# PRX112 Peroxidase 2 in Oryza sativa

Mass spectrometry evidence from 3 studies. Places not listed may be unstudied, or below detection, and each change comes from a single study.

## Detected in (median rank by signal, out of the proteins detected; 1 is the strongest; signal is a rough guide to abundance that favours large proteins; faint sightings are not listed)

• seedling: no. 930 of 4200 (1 study)

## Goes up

• Schizotetranychus oryzae infestation vs control — leaves of greenhouse-grown Oryza sativa cv. Nipponbare plants — quantified only in Mite-infested (n=3)

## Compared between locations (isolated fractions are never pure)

• seed vs leaf — Oryza sativa — 61x lower (n=3)